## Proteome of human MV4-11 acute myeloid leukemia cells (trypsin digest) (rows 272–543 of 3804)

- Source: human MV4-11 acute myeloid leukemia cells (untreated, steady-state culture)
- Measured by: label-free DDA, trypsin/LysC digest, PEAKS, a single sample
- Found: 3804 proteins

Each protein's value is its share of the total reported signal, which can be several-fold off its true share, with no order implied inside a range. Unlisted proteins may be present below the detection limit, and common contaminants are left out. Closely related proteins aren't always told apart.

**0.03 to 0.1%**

- ABCE1
- ACAT2
- ACIN1
- ACSL1
- ACTN4
- ADGRE5
- ADK
- AHSA1
- AIFM1
- ALDOA
- ALDOC
- ANP32B
- ANXA5
- APRT
- ARHGAP1
- ARHGAP45
- ARPC1B
- ARPC2
- ATP1A1
- ATP1B3
- ATP2A2
- ATP5F1A
- ATP5F1C
- ATP5F1D
- ATP5MG
- ATP5PD
- ATP6V1A
- BANF1
- BCAP31
- BCLAF1
- BUB3
- CACYBP
- CAND1
- CAPZA1
- CCAR1
- CD33
- CDC42
- CES1
- CHD4
- CHMP4A
- CLIC4
- CLINT1
- CNN2
- CNP
- COX4I1
- COX5B
- COX6C
- CTSD
- DAZAP1
- DDB1
- DDX39B
- DDX46
- DEK
- DHX15
- DIAPH1
- DKC1
- DNAJB1
- DNAJC8
- DSP
- ECHS1
- EEF1B2
- EFHD2
- EFTUD2
- EIF2S1
- EIF3D
- EIF3E
- EIF3H
- EIF3I
- EIF4A3
- EIF4H
- EIF5B
- ELAVL1
- ELOC
- ENSA
- ERH
- ETFA
- ETFB
- EWSR1
- FAM107B
- FAU
- FEN1
- FERMT3
- FKBP1A
- FKBP3
- GALK1
- GATD3
- GCN1
- GLUD1
- GMFG
- GMPS
- GRB2
- GRPEL1
- H1-10
- HINT1
- HMGB2
- HNRNPD
- HSP90AB4P
- HUWE1
- ICAM1
- IDH1
- IGF2BP1
- IGF2BP2
- ILF2
- KARS1
- KHDRBS1
- KIF5B
- LAP3
- LASP1
- LONP1
- LSM14A
- MAPRE1
- MARCKSL1
- MARS1
- MCM2
- MCM5
- MCM7
- MRC2
- MT-CO2
- MTA2
- MTDH
- MYBBP1A
- MYDGF
- MYO1G
- NACA
- NAP1L4
- NARS1
- NAT10
- NDUFB10
- NDUFS1
- NHERF1
- NME1
- NNT
- NOLC1
- NOP2
- NOP56
- NOP58
- NSF
- NUCB2
- NUCKS1
- NUP210
- NUP93
- PAK2
- PCCB
- PCNP
- PDCD4
- PDCD6IP
- PDLIM1
- PFAS
- PFKL
- PGAM5
- PGLS
- PHB1
- PLEK
- PLIN3
- PLXNB2
- PNP
- PPA1
- PRDX5
- PRPF19
- PRPF6
- PRTN3
- PSAP
- PSMA2
- PSMA3
- PSMA4
- PSMA5
- PSMA6
- PSMB1
- PSMB7
- PSMC1
- PSMC2
- PSMC4
- PSMC5
- PSMC6
- PSMD1
- PSMD11
- PSME2
- PTPN6
- PYCARD
- QARS1
- RBM14
- RBM3
- RBM39
- RBMX
- RCSD1
- RHOG
- RNASET2
- RNPEP
- RPA1
- RPL11
- RPL18A
- RPL19
- RPL24
- RPL32
- RPL35A
- RPL36
- RPL37A
- RPL38
- RPN2
- RPS10
- RPS15
- RPS17
- RPS21
- RPS23
- RPS27
- RPS28
- RPS4X
- RRM1
- SAE1
- SAMHD1
- SDHA
- SEC22B
- SEC61B
- SF3B2
- SF3B3
- SFPQ
- SKP1
- SLC16A3
- SLC1A4
- SMC1A
- SMC3
- SNRNP200
- SNRNP70
- SNRPA
- SNRPB
- SNRPD3
- SNU13
- SRP14
- SRP9
- SRRM1
- SRRM2
- SSBP1
- SSRP1
- STOML2
- STT3A
- SUB1
- SUPT16H
- SUPT6H
- TARS1
- TBCB
- TCEA1
- TCERG1
- THRAP3
- TMED10
- TMX1
- TOP2A
- TOP2B
- TPP2
- TPR
- TRAP1
- TRIM25
- TXNDC5
- TXNL1
- U2AF1
- U2AF2
- UBA2
- UBE2I
- UGP2
- UQCRC1
- USP5
- VAMP8
- VARS1
- VAV1
- VDAC1
- VDAC3
- VPS35
- WDR1
- XPO1
- YARS1
- YWHAH
- YWHAQ
- ZYX